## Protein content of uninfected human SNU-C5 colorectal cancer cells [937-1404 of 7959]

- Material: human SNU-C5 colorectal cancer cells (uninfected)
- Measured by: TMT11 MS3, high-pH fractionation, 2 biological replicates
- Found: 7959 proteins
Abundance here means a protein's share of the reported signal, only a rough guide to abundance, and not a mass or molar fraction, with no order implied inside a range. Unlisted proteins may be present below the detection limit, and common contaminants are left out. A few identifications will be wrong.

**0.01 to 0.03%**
gene,protein_id,protein
ABCD3,P28288,ATP-binding cassette sub-family D member 3
ABHD10,Q9NUJ1,"Palmitoyl-protein thioesterase ABHD10, mitochondrial"
ACAA2,P42765,"3-ketoacyl-CoA thiolase, mitochondrial"
ACBD3,Q9H3P7,Golgi resident protein GCP60
ACOT9,Q9Y305,"Acyl-coenzyme A thioesterase 9, mitochondrial"
ACSL3,O95573,Fatty acid CoA ligase Acsl3
ACTC1,P68032,"Actin, alpha cardiac muscle 1"
ACTL6A,O96019,Actin-like protein 6A
ADAM9,Q13443,Disintegrin and metalloproteinase domain-containing protein 9
ADSS2,P30520,Adenylosuccinate synthetase isozyme 2
AFDN,P55196,Afadin
AHSA1,O95433,Activator of 90 kDa heat shock protein ATPase homolog 1
AKAP1,Q92667,"A-kinase anchor protein 1, mitochondrial"
AKAP8,O43823,A-kinase anchor protein 8
ALCAM,Q13740,CD166 antigen
ALDH1B1,P30837,"Aldehyde dehydrogenase X, mitochondrial"
ALDH5A1,P51649,"Succinate-semialdehyde dehydrogenase, mitochondrial"
ALYREF,Q86V81,THO complex subunit 4
ANXA4,P09525,Annexin A4
AP1B1,Q10567,AP-1 complex subunit beta-1
AP2A2,O94973,AP-2 complex subunit alpha-2
AP2M1,Q96CW1,AP-2 complex subunit mu
APEH,P13798,Acylamino-acid-releasing enzyme
APMAP,Q9HDC9,Adipocyte plasma membrane-associated protein
APP,P05067,Amyloid-beta precursor protein
AQR,O60306,RNA helicase aquarius
ARF4,P18085,ADP-ribosylation factor 4
ARFGAP1,Q8N6T3,ADP-ribosylation factor GTPase-activating protein 1
ARFIP1,P53367,Arfaptin-1
ARHGEF16,Q5VV41,Rho guanine nucleotide exchange factor 16
ARHGEF2,Q92974,Rho guanine nucleotide exchange factor 2
ARPC1B,O15143,Actin-related protein 2/3 complex subunit 1B
ARPC3,O15145,Actin-related protein 2/3 complex subunit 3
ATG3,Q9NT62,Ubiquitin-like-conjugating enzyme ATG3
ATP1B1,P05026,Sodium/potassium-transporting ATPase subunit beta-1
ATP5PB,P24539,"ATP synthase peripheral stalk subunit b, mitochondrial"
ATP5PD,O75947,"ATP synthase peripheral stalk subunit d, mitochondrial"
ATP5PO,P48047,"ATP synthase peripheral stalk subunit OSCP, mitochondrial"
ATP6V1A,P38606,V-type proton ATPase catalytic subunit A
ATXN10,Q9UBB4,Ataxin-10
ATXN2,Q99700,Ataxin-2
BAG2,O95816,BAG family molecular chaperone regulator 2
BAG6,P46379,Large proline-rich protein BAG6
BAIAP2L1,Q9UHR4,BAR/IMD domain-containing adapter protein 2-like 1
BAZ1B,Q9UIG0,Tyrosine-protein kinase BAZ1B
BLMH,Q13867,Bleomycin hydrolase
BLVRA,P53004,Biliverdin reductase A
BPNT2,Q9NX62,"Golgi-resident adenosine 3',5'-bisphosphate 3'-phosphatase"
BRD2,P25440,Bromodomain-containing protein 2
BSG,P35613,Basigin
BTF3,P20290,Transcription factor BTF3
C9orf78,Q9NZ63,Splicing factor C9orf78
CA2,P00918,Carbonic anhydrase 2
CAB39,Q9Y376,Calcium-binding protein 39
CAPG,P40121,Macrophage-capping protein
CAPNS1,P04632,Calpain small subunit 1
CBR1,P16152,Carbonyl reductase [NADPH] 1
CCDC47,Q96A33,PAT complex subunit CCDC47
CCDC6,Q16204,Coiled-coil domain-containing protein 6
CDC73,Q6P1J9,Parafibromin
CDKN2AIP,Q9NXV6,CDKN2A-interacting protein
CHAMP1,Q96JM3,Chromosome alignment-maintaining phosphoprotein 1
CHCHD3,Q9NX63,MICOS complex subunit MIC19
CHORDC1,Q9UHD1,Cysteine and histidine-rich domain-containing protein 1
CIAPIN1,Q6FI81,Anamorsin
CLPX,O76031,"ATP-dependent clpX-like chaperone, mitochondrial"
CLTA,P09496,Clathrin light chain A
CNP,P09543,"2',3'-cyclic-nucleotide 3'-phosphodiesterase"
COLGALT1,Q8NBJ5,Procollagen galactosyltransferase 1
COPS2,P61201,COP9 signalosome complex subunit 2
CORO1A,P31146,Coronin-1A
COX5B,P10606,"Cytochrome c oxidase subunit 5B, mitochondrial"
CPSF1,Q10570,Cleavage and polyadenylation specificity factor subunit 1
CPSF6,Q16630,Cleavage and polyadenylation specificity factor subunit 6
CPSF7,Q8N684,Cleavage and polyadenylation specificity factor subunit 7
CPT2,P23786,"Carnitine O-palmitoyltransferase 2, mitochondrial"
CRNKL1,Q9BZJ0,Crooked neck-like protein 1
CRYZ,Q08257,Quinone oxidoreductase
CSK,P41240,Tyrosine-protein kinase CSK
CSRP1,P21291,Cysteine and glycine-rich protein 1
CSTF3,Q12996,Cleavage stimulation factor subunit 3
CTCF,P49711,Transcriptional repressor CTCF
CTNNBL1,Q8WYA6,Beta-catenin-like protein 1
CTR9,Q6PD62,RNA polymerase-associated protein CTR9 homolog
CUL5,Q93034,Cullin-5
CYFIP1,Q7L576,Cytoplasmic FMR1-interacting protein 1
CYRIB,Q9NUQ9,CYFIP-related Rac1 interactor B
DAP3,P51398,Small ribosomal subunit protein mS29
DBNL,Q9UJU6,Drebrin-like protein
DCAF13,Q9NV06,DDB1- and CUL4-associated factor 13
DDAH1,O94760,"N(G),N(G)-dimethylarginine dimethylaminohydrolase 1"
DDOST,P39656,Dolichyl-diphosphooligosaccharide--protein glycosyltransferase 48 kDa subunit
DDX20,Q9UHI6,Probable ATP-dependent RNA helicase DDX20
DDX27,Q96GQ7,Probable ATP-dependent RNA helicase DDX27
DDX56,Q9NY93,Probable ATP-dependent RNA helicase DDX56
DHX38,Q92620,Pre-mRNA-splicing factor ATP-dependent RNA helicase PRP16
DIMT1,Q9UNQ2,Dimethyladenosine transferase
DIP2B,Q9P265,Disco-interacting protein 2 homolog B
DLG1,Q12959,Disks large homolog 1
DLGAP5,Q15398,Disks large-associated protein 5
DLST,P36957,"Dihydrolipoyllysine-residue succinyltransferase component of 2-oxoglutarate dehydrogenase complex, mitochondrial"
DNAAF5,Q86Y56,Dynein axonemal assembly factor 5
DNAJC2,Q99543,DnaJ homolog subfamily C member 2
DNAJC3,Q13217,DnaJ homolog subfamily C member 3
DNAJC8,O75937,DnaJ homolog subfamily C member 8
DNAJC9,Q8WXX5,DnaJ homolog subfamily C member 9
DNTTIP2,Q5QJE6,Deoxynucleotidyltransferase terminal-interacting protein 2
DPP9,Q86TI2,Dipeptidyl peptidase 9
DUT,P33316,"Deoxyuridine 5'-triphosphate nucleotidohydrolase, mitochondrial"
EBNA1BP2,Q99848,Probable rRNA-processing protein EBP2
EDC4,Q6P2E9,Enhancer of mRNA-decapping protein 4
EEF1E1,O43324,Eukaryotic translation elongation factor 1 epsilon-1
EIF2AK2,P19525,"Interferon-induced, double-stranded RNA-activated protein kinase"
EIF2B1,Q14232,Translation initiation factor eIF2B subunit alpha
EIF3F,O00303,Eukaryotic translation initiation factor 3 subunit F
EIF3K,Q9UBQ5,Eukaryotic translation initiation factor 3 subunit K
EIF6,P56537,Eukaryotic translation initiation factor 6
ELAVL1,Q15717,ELAV-like protein 1
ELP1,O95163,Elongator complex protein 1
EMC1,Q8N766,ER membrane protein complex subunit 1
EMD,P50402,Emerin
EML4,Q9HC35,Echinoderm microtubule-associated protein-like 4
EPCAM,P16422,Epithelial cell adhesion molecule
EPS15,P42566,Epidermal growth factor receptor substrate 15
ERCC6L,Q2NKX8,DNA excision repair protein ERCC-6-like
ERH,P84090,Enhancer of rudimentary homolog
ERO1A,Q96HE7,ERO1-like protein alpha
ERP44,Q9BS26,Endoplasmic reticulum resident protein 44
ESD,P10768,S-formylglutathione hydrolase
ETFB,P38117,Electron transfer flavoprotein subunit beta
EXOC5,O00471,Exocyst complex component 5
EXOC7,Q9UPT5,Exocyst complex component 7
F11R,Q9Y624,Junctional adhesion molecule A
FAF1,Q9UNN5,FAS-associated factor 1
FAF2,Q96CS3,FAS-associated factor 2
FAM136A,Q96C01,Protein FAM136A
FAM3C,Q92520,Protein FAM3C
FDXR,P22570,"NADPH:adrenodoxin oxidoreductase, mitochondrial"
FKBP10,Q96AY3,Peptidyl-prolyl cis-trans isomerase FKBP10
FKBP3,Q00688,Peptidyl-prolyl cis-trans isomerase FKBP3
FKBP8,Q14318,Peptidyl-prolyl cis-trans isomerase FKBP8
FKBP9,O95302,Peptidyl-prolyl cis-trans isomerase FKBP9
FTO,Q9C0B1,Alpha-ketoglutarate-dependent dioxygenase FTO
FTSJ3,Q8IY81,pre-rRNA 2'-O-ribose RNA methyltransferase FTSJ3
GALE,Q14376,UDP-glucose 4-epimerase
GEMIN4,P57678,Gem-associated protein 4
GGCT,O75223,Gamma-glutamylcyclotransferase
GIGYF2,Q6Y7W6,GRB10-interacting GYF protein 2
GLO1,Q04760,Lactoylglutathione lyase
GNL3,Q9BVP2,Guanine nucleotide-binding protein-like 3
GNPDA1,P46926,Glucosamine-6-phosphate deaminase 1
GPHN,Q9NQX3,Gephyrin
GPKOW,Q92917,G-patch domain and KOW motifs-containing protein
GPS1,Q13098,COP9 signalosome complex subunit 1
GRHPR,Q9UBQ7,Glyoxylate reductase/hydroxypyruvate reductase
GRSF1,Q12849,G-rich sequence factor 1
GTF3C1,Q12789,General transcription factor 3C polypeptide 1
GTF3C4,Q9UKN8,General transcription factor 3C polypeptide 4
H1-10,Q92522,Histone H1.10
H2AX,P16104,Histone H2AX
H2AZ2,Q71UI9,Histone H2A.V
HADH,Q16836,"Hydroxyacyl-coenzyme A dehydrogenase, mitochondrial"
HBS1L,Q9Y450,HBS1-like protein
HDGFL2,Q7Z4V5,Hepatoma-derived growth factor-related protein 2
HECTD1,Q9ULT8,E3 ubiquitin-protein ligase HECTD1
HINT1,P49773,Adenosine 5'-monophosphoramidase HINT1
HIP1R,O75146,Huntingtin-interacting protein 1-related protein
HK2,P52789,Hexokinase-2
HM13,Q8TCT9,Signal peptide peptidase
HMGB2,P26583,High mobility group protein B2
HMGN2,P05204,Non-histone chromosomal protein HMG-17
HMOX2,P30519,Heme oxygenase 2
HNRNPF,P52597,Heterogeneous nuclear ribonucleoprotein F
HNRNPH3,P31942,Heterogeneous nuclear ribonucleoprotein H3
HPCAL1,P37235,Hippocalcin-like protein 1
HPRT1,P00492,Hypoxanthine-guanine phosphoribosyltransferase
HSD17B10,Q99714,3-hydroxyacyl-CoA dehydrogenase type-2
HSD17B11,Q8NBQ5,Estradiol 17-beta-dehydrogenase 11
HSPA14,Q0VDF9,Heat shock 70 kDa protein 14
IDH3A,P50213,"Isocitrate dehydrogenase [NAD] subunit alpha, mitochondrial"
IDI1,Q13907,Isopentenyl-diphosphate Delta-isomerase 1
INF2,Q27J81,Inverted formin-2
INPP4B,O15327,Inositol polyphosphate 4-phosphatase type II
IPO4,Q8TEX9,Importin-4
IPO8,O15397,Importin-8
ISOC1,Q96CN7,Isochorismatase domain-containing protein 1
ITGA3,P26006,Integrin alpha-3
ITPA,Q9BY32,Inosine triphosphate pyrophosphatase
KDM1A,O60341,Lysine-specific histone demethylase 1A
KDM3B,Q7LBC6,Lysine-specific demethylase 3B
KIAA1671,Q9BY89,Uncharacterized protein KIAA1671
KIF15,Q9NS87,Kinesin-like protein KIF15
KIF21A,Q7Z4S6,Kinesin-like protein KIF21A
KIF23,Q02241,Kinesin-like protein KIF23
KIF2A,O00139,Kinesin-like protein KIF2A
KIFC1,Q9BW19,Kinesin-like protein KIFC1
KLC1,Q07866,Kinesin light chain 1
KLC3,Q6P597,Kinesin light chain 3
KPNA2,P52292,Importin subunit alpha-1
KRR1,Q13601,KRR1 small subunit processome component homolog
LAD1,O00515,Ladinin-1
LAMB3,Q13751,Laminin subunit beta-3
LANCL1,O43813,Glutathione S-transferase LANCL1
LAS1L,Q9Y4W2,Ribosomal biogenesis protein LAS1L
LEMD3,Q9Y2U8,Inner nuclear membrane protein Man1
LGALS3BP,Q08380,Galectin-3-binding protein
LIG3,P49916,DNA ligase 3
LIMS1,P48059,LIM and senescent cell antigen-like-containing domain protein 1
LMAN2,Q12907,Vesicular integral-membrane protein VIP36
LPCAT2,Q7L5N7,Lysophosphatidylcholine acyltransferase 2
LUZP1,Q86V48,Leucine zipper protein 1
LYAR,Q9NX58,Cell growth-regulating nucleolar protein
MAGOH,P61326,Protein mago nashi homolog
MANF,P55145,Mesencephalic astrocyte-derived neurotrophic factor
MAPK1,P28482,Mitogen-activated protein kinase 1
MCCC2,Q9HCC0,"Methylcrotonoyl-CoA carboxylase beta chain, mitochondrial"
MDC1,Q14676,Mediator of DNA damage checkpoint protein 1
ME2,P23368,"NAD-dependent malic enzyme, mitochondrial"
MESD,Q14696,LRP chaperone MESD
MET,P08581,Hepatocyte growth factor receptor
MIA3,Q5JRA6,Transport and Golgi organization protein 1 homolog
MICAL3,Q7RTP6,[F-actin]-monooxygenase MICAL3
MIPEP,Q99797,Mitochondrial intermediate peptidase
MPHOSPH10,O00566,U3 small nucleolar ribonucleoprotein protein MPP10
MRPL45,Q9BRJ2,Large ribosomal subunit protein mL45
MRPS22,P82650,Small ribosomal subunit protein mS22
MRPS9,P82933,Small ribosomal subunit protein uS9m
MRTO4,Q9UKD2,mRNA turnover protein 4 homolog
MTA1,Q13330,Metastasis-associated protein MTA1
MTHFD2,P13995,"Bifunctional methylenetetrahydrofolate dehydrogenase/cyclohydrolase, mitochondrial"
MYG1,Q9HB07,MYG1 exonuclease
MYO1E,Q12965,Unconventional myosin-Ie
NAA25,Q14CX7,"N-alpha-acetyltransferase 25, NatB auxiliary subunit"
NAE1,Q13564,NEDD8-activating enzyme E1 regulatory subunit
NAMPT,P43490,Nicotinamide phosphoribosyltransferase
NANS,Q9NR45,N-acetylneuraminate-9-phosphate synthase
NAP1L1,P55209,Nucleosome assembly protein 1-like 1
NAPA,P54920,Alpha-soluble NSF attachment protein
NAPG,Q99747,Gamma-soluble NSF attachment protein
NAXE,Q8NCW5,NAD(P)H-hydrate epimerase
NCAPD3,P42695,Condensin-2 complex subunit D3
NCAPG2,Q86XI2,Condensin-2 complex subunit G2
NCOR2,Q9Y618,Nuclear receptor corepressor 2
NDUFA9,Q16795,"NADH dehydrogenase [ubiquinone] 1 alpha subcomplex subunit 9, mitochondrial"
NDUFV2,P19404,"NADH dehydrogenase [ubiquinone] flavoprotein 2, mitochondrial"
NELFE,P18615,Negative elongation factor E
NFKB1,P19838,Nuclear factor NF-kappa-B p105 subunit
NFKB2,Q00653,Nuclear factor NF-kappa-B p100 subunit
NHLRC2,Q8NBF2,NHL repeat-containing protein 2
NIFK,Q9BYG3,MKI67 FHA domain-interacting nucleolar phosphoprotein
NIPSNAP2,O75323,Protein NipSnap homolog 2
NKRF,O15226,NF-kappa-B-repressing factor
NME1,P15531,Nucleoside diphosphate kinase A
NMT1,P30419,Glycylpeptide N-tetradecanoyltransferase 1
NOC2L,Q9Y3T9,Nucleolar complex protein 2 homolog
NOL6,Q9H6R4,Nucleolar protein 6
NOP14,P78316,Nucleolar protein 14
NPC2,P61916,NPC intracellular cholesterol transporter 2
NSFL1C,Q9UNZ2,NSFL1 cofactor p47
NT5C3A,Q9H0P0,Cytosolic 5'-nucleotidase 3A
NUDCD1,Q96RS6,NudC domain-containing protein 1
NUDT21,O43809,Cleavage and polyadenylation specificity factor subunit 5
NUDT5,Q9UKK9,ADP-sugar pyrophosphatase
NUP160,Q12769,Nuclear pore complex protein Nup160
NUP88,Q99567,Nuclear pore complex protein Nup88
OAS3,Q9Y6K5,2'-5'-oligoadenylate synthase 3
OCIAD2,Q56VL3,OCIA domain-containing protein 2
PADI2,Q9Y2J8,Protein-arginine deiminase type-2
PAFAH1B1,P43034,Platelet-activating factor acetylhydrolase IB subunit beta
PAK1IP1,Q9NWT1,p21-activated protein kinase-interacting protein 1
PALS2,Q9NZW5,Protein PALS2
PANK4,Q9NVE7,4'-phosphopantetheine phosphatase
PAPOLA,P51003,Poly(A) polymerase alpha
PARN,O95453,Poly(A)-specific ribonuclease PARN
PARP14,Q460N5,Protein mono-ADP-ribosyltransferase PARP14
PATJ,Q8NI35,InaD-like protein
PBDC1,Q9BVG4,Protein PBDC1
PBK,Q96KB5,Lymphokine-activated killer T-cell-originated protein kinase
PCBP1,Q15365,Poly(rC)-binding protein 1
PCM1,Q15154,Pericentriolar material 1 protein
PCMT1,P22061,Protein-L-isoaspartate(D-aspartate) O-methyltransferase
PCNP,Q8WW12,PEST proteolytic signal-containing nuclear protein
PDCD5,O14737,Programmed cell death protein 5
PDE12,Q6L8Q7,"2',5'-phosphodiesterase 12"
PDHA1,P08559,"Pyruvate dehydrogenase E1 component subunit alpha, somatic form, mitochondrial"
PDHB,P11177,"Pyruvate dehydrogenase E1 component subunit beta, mitochondrial"
PDXDC1,Q6P996,Pyridoxal-dependent decarboxylase domain-containing protein 1
PFDN6,O15212,Prefoldin subunit 6
PGLS,O95336,6-phosphogluconolactonase
PGM3,O95394,Phosphoacetylglucosamine mutase
PHF3,Q92576,PHD finger protein 3
PHF6,Q8IWS0,PHD finger protein 6
PICALM,Q13492,Phosphatidylinositol-binding clathrin assembly protein
PITPNB,P48739,Phosphatidylinositol transfer protein beta isoform
PLEK2,Q9NYT0,Pleckstrin-2
PM20D2,Q8IYS1,Xaa-Arg dipeptidase
PMM2,O15305,Phosphomannomutase 2
POLR1B,Q9H9Y6,DNA-directed RNA polymerase I subunit RPA2
PPAT,Q06203,Amidophosphoribosyltransferase
PPFIBP1,Q86W92,Liprin-beta-1
PPIF,P30405,"Peptidyl-prolyl cis-trans isomerase F, mitochondrial"
PPIH,O43447,Peptidyl-prolyl cis-trans isomerase H
PPIL4,Q8WUA2,Peptidyl-prolyl cis-trans isomerase-like 4
PPM1A,P35813,Protein phosphatase 1A
PPME1,Q9Y570,Protein phosphatase methylesterase 1
PPP1R10,Q96QC0,Serine/threonine-protein phosphatase 1 regulatory subunit 10
PPP1R13L,Q8WUF5,RelA-associated inhibitor
PPP5C,P53041,Serine/threonine-protein phosphatase 5
PPWD1,Q96BP3,Peptidylprolyl isomerase domain and WD repeat-containing protein 1
PRKAA1,Q13131,5'-AMP-activated protein kinase catalytic subunit alpha-1
PRKAR2A,P13861,cAMP-dependent protein kinase type II-alpha regulatory subunit
PRP4K,Q13523,Serine/threonine-protein kinase PRP4 homolog
PRPF19,Q9UMS4,Pre-mRNA-processing factor 19
PRPF31,Q8WWY3,U4/U6 small nuclear ribonucleoprotein Prp31
PRRC1,Q96M27,Protein PRRC1
PSMA4,P25789,Proteasome subunit alpha type-4
PSMA5,P28066,Proteasome subunit alpha type-5
PSMB2,P49721,Proteasome subunit beta type-2
PSMB5,P28074,Proteasome subunit beta type-5
PSMB7,Q99436,Proteasome subunit beta type-7
PSMD7,P51665,26S proteasome non-ATPase regulatory subunit 7
PSMD8,P48556,26S proteasome non-ATPase regulatory subunit 8
PSMD9,O00233,26S proteasome non-ATPase regulatory subunit 9
PSME2,Q9UL46,Proteasome activator complex subunit 2
PSME4,Q14997,Proteasome activator complex subunit 4
PTCD3,Q96EY7,Small ribosomal subunit protein mS39
PTGES3,Q15185,Prostaglandin E synthase 3
PTPA,Q15257,Serine/threonine-protein phosphatase 2A activator
PTPN12,Q05209,Tyrosine-protein phosphatase non-receptor type 12
PTPN6,P29350,Tyrosine-protein phosphatase non-receptor type 6
RAB18,Q9NP72,Ras-related protein Rab-18
RAD50,Q92878,DNA repair protein RAD50
RAP1GDS1,P52306,Rap1 GTPase-GDP dissociation stimulator 1
RB1,P06400,Retinoblastoma-associated protein
RBM17,Q96I25,Splicing factor 45
RBM22,Q9NW64,Pre-mRNA-splicing factor RBM22
RBM26,Q5T8P6,RNA-binding protein 26
RBM27,Q9P2N5,RNA-binding protein 27
RBMS2,Q15434,"RNA-binding motif, single-stranded-interacting protein 2"
RCN1,Q15293,Reticulocalbin-1
RCN2,Q14257,Reticulocalbin-2
RFC1,P35251,Replication factor C subunit 1
RFC4,P35249,Replication factor C subunit 4
RNF20,Q5VTR2,E3 ubiquitin-protein ligase BRE1A
RNF40,O75150,E3 ubiquitin-protein ligase BRE1B
RPL19,P84098,Large ribosomal subunit protein eL19
RPL31,P62899,Large ribosomal subunit protein eL31
RPL36,Q9Y3U8,Large ribosomal subunit protein eL36
RPN2,P04844,Dolichyl-diphosphooligosaccharide--protein glycosyltransferase subunit 2
RPS13,P62277,Small ribosomal subunit protein uS15
RPS15,P62841,Small ribosomal subunit protein uS19
RPS24,P62847,Small ribosomal subunit protein eS24
RPS25,P62851,Small ribosomal subunit protein eS25
RPS6KA1,Q15418,Ribosomal protein S6 kinase alpha-1
RRP1,P56182,Ribosomal RNA processing protein 1 homolog A
RRP1B,Q14684,Ribosomal RNA processing protein 1 homolog B
RRS1,Q15050,Ribosome biogenesis regulatory protein homolog
RTN4,Q9NQC3,Reticulon-4
S100A10,P60903,Protein S100-A10
SACM1L,Q9NTJ5,Phosphatidylinositol-3-phosphatase SAC1
SAFB2,Q14151,Scaffold attachment factor B2
SAMM50,Q9Y512,Sorting and assembly machinery component 50 homolog
SARNP,P82979,SAP domain-containing ribonucleoprotein
SARS1,P49591,"Serine--tRNA ligase, cytoplasmic"
SBDS,Q9Y3A5,Ribosome maturation protein SBDS
SCEL,O95171,Sciellin
SCRIB,Q14160,Protein scribble homolog
SDHB,P21912,"Succinate dehydrogenase [ubiquinone] iron-sulfur subunit, mitochondrial"
SEC13,P55735,Protein SEC13 homolog
SEC24D,O94855,Protein transport protein Sec24D
SEH1L,Q96EE3,Nucleoporin SEH1
SETD3,Q86TU7,Actin-histidine N-methyltransferase
SF1,Q15637,Splicing factor 1
SF3A2,Q15428,Splicing factor 3A subunit 2
SGTA,O43765,Small glutamine-rich tetratricopeptide repeat-containing protein alpha
SH3GLB2,Q9NR46,Endophilin-B2
SIN3A,Q96ST3,Paired amphipathic helix protein Sin3a
SKP1,P63208,S-phase kinase-associated protein 1
SLC16A3,O15427,Monocarboxylate transporter 4
SLC1A5,Q15758,Neutral amino acid transporter B(0)
SLTM,Q9NWH9,SAFB-like transcription modulator
SMARCA4,P51532,SWI/SNF-related matrix-associated actin-dependent regulator of chromatin subfamily A member 4
SMARCC2,Q8TAQ2,SWI/SNF complex subunit SMARCC2
SMNDC1,O75940,Survival of motor neuron-related-splicing factor 30
SMS,P52788,Spermine synthase
SMU1,Q2TAY7,WD40 repeat-containing protein SMU1
SNRNP40,Q96DI7,U5 small nuclear ribonucleoprotein 40 kDa protein
SNRPA1,P09661,U2 small nuclear ribonucleoprotein A'
SNRPB,P14678,Small nuclear ribonucleoprotein-associated proteins B and B'
SNX2,O60749,Sorting nexin-2
SNX5,Q9Y5X3,Sorting nexin-5
SNX9,Q9Y5X1,Sorting nexin-9
SORD,Q00796,Sorbitol dehydrogenase
SPTLC1,O15269,Serine palmitoyltransferase 1
SQOR,Q9Y6N5,"Sulfide:quinone oxidoreductase, mitochondrial"
SRI,P30626,Sorcin
SRP14,P37108,Signal recognition particle 14 kDa protein
SRPRB,Q9Y5M8,Signal recognition particle receptor subunit beta
SRSF5,Q13243,Serine/arginine-rich splicing factor 5
SRSF9,Q13242,Serine/arginine-rich splicing factor 9
STAT1,P42224,Signal transducer and activator of transcription 1-alpha/beta
STAT3,P40763,Signal transducer and activator of transcription 3
STOML2,Q9UJZ1,"Stomatin-like protein 2, mitochondrial"
STT3A,P46977,Dolichyl-diphosphooligosaccharide--protein glycosyltransferase subunit STT3A
STT3B,Q8TCJ2,Dolichyl-diphosphooligosaccharide--protein glycosyltransferase subunit STT3B
STUB1,Q9UNE7,E3 ubiquitin-protein ligase CHIP
TAX1BP1,Q86VP1,Tax1-binding protein 1
TBL1XR1,Q9BZK7,F-box-like/WD repeat-containing protein TBL1XR1
TBL2,Q9Y4P3,Transducin beta-like protein 2
TCF20,Q9UGU0,Transcription factor 20
TCF25,Q9BQ70,Ribosome quality control complex subunit TCF25
TECR,Q9NZ01,Very-long-chain enoyl-CoA reductase
TFG,Q92734,Protein TFG
THOP1,P52888,Thimet oligopeptidase
THUMPD1,Q9NXG2,THUMP domain-containing protein 1
TKFC,Q3LXA3,Triokinase/FMN cyclase
TM9SF4,Q92544,Transmembrane 9 superfamily member 4
TMEM43,Q9BTV4,Transmembrane protein 43
TMX1,Q9H3N1,Thioredoxin-related transmembrane protein 1
TMX3,Q96JJ7,Protein disulfide-isomerase TMX3
TNKS1BP1,Q9C0C2,182 kDa tankyrase-1-binding protein
TRIP10,Q15642,Cdc42-interacting protein 4
TRIR,Q9BQ61,Telomerase RNA component interacting RNase
TRMT6,Q9UJA5,tRNA (adenine(58)-N(1))-methyltransferase non-catalytic subunit TRM6
TSN,Q15631,Translin
TSNAX,Q99598,Translin-associated protein X
TSR1,Q2NL82,Pre-rRNA-processing protein TSR1 homolog
TTC1,Q99614,Tetratricopeptide repeat protein 1
TUBA4A,P68366,Tubulin alpha-4A chain
TUBGCP2,Q9BSJ2,Gamma-tubulin complex component 2
U2AF2,P26368,Splicing factor U2AF 65 kDa subunit
UBA3,Q8TBC4,NEDD8-activating enzyme E1 catalytic subunit
UBAP2,Q5T6F2,Ubiquitin-associated protein 2
UBE2L3,P68036,Ubiquitin-conjugating enzyme E2 L3
UBE2N,P61088,Ubiquitin-conjugating enzyme E2 N
UBE2O,Q9C0C9,(E3-independent) E2 ubiquitin-conjugating enzyme
UBLCP1,Q8WVY7,Ubiquitin-like domain-containing CTD phosphatase 1
UCHL5,Q9Y5K5,Ubiquitin carboxyl-terminal hydrolase isozyme L5
UGP2,Q16851,UTP--glucose-1-phosphate uridylyltransferase
UHRF1,Q96T88,E3 ubiquitin-protein ligase UHRF1
UMPS,P11172,Uridine 5'-monophosphate synthase
UPP1,Q16831,Uridine phosphorylase 1
UQCRB,P14927,Cytochrome b-c1 complex subunit 7
URB1,O60287,Nucleolar pre-ribosomal-associated protein 1
USP10,Q14694,Ubiquitin carboxyl-terminal hydrolase 10
UTP14A,Q9BVJ6,U3 small nucleolar RNA-associated protein 14 homolog A
UTP15,Q8TED0,U3 small nucleolar RNA-associated protein 15 homolog
UTP6,Q9NYH9,U3 small nucleolar RNA-associated protein 6 homolog
VAPA,Q9P0L0,Vesicle-associated membrane protein-associated protein A
VASP,P50552,Vasodilator-stimulated phosphoprotein
VCPIP1,Q96JH7,Deubiquitinating protein VCPIP1
VDAC3,Q9Y277,Non-selective voltage-gated ion channel VDAC3
VIM,P08670,Vimentin
VRK1,Q99986,Serine/threonine-protein kinase VRK1
WAPL,Q7Z5K2,Wings apart-like protein homolog
WDR12,Q9GZL7,Ribosome biogenesis protein WDR12
WDR3,Q9UNX4,WD repeat-containing protein 3
WDR75,Q8IWA0,WD repeat-containing protein 75
WDR82,Q6UXN9,WD repeat-containing protein 82
XAB2,Q9HCS7,Pre-mRNA-splicing factor SYF1
YBX1,P67809,Y-box-binding protein 1
YTHDC2,Q9H6S0,3'-5' RNA helicase YTHDC2
YWHAB,P31946,14-3-3 protein beta/alpha
YWHAG,P61981,14-3-3 protein gamma
YWHAQ,P27348,14-3-3 protein theta
ZC3H11A,O75152,Zinc finger CCCH domain-containing protein 11A
ZC3HAV1,Q7Z2W4,Zinc finger CCCH-type antiviral protein 1
ZMAT2,Q96NC0,Zinc finger matrin-type protein 2